== VPS45, Uncharacterized protein, Gallus gallus ==

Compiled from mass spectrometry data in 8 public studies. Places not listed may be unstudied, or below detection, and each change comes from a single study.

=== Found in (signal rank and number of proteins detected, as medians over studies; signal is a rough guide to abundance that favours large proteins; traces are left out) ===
  brain: rank 1300 of 6300 (1 study)
  midbrain: rank 1600 of 5800 (1 study)
  DT40 cells: rank 1600 of 5100 (2 studies, 1500 to 1600)
  chondrogenic micromass culture: rank 2000 of 5900 (1 study)
  bursa of Fabricius (Gallus gallus with Reticuloendotheliosis virus): rank 2400 of 5600 (1 study)
  liver: rank 2600 of 5300 (1 study)

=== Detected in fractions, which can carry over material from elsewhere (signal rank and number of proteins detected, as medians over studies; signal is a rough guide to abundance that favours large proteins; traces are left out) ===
  DT40 cells, chromatin: rank 1400 of 5700 (1 study)

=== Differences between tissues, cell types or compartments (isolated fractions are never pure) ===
  Gallus gallus embryo cells; migrasomes (collagen) vs cell body: 1.3-fold lower (n=3)
  Gallus gallus embryo cells; migrasomes (trypsin) vs cell body: 1.4-fold lower (n=2)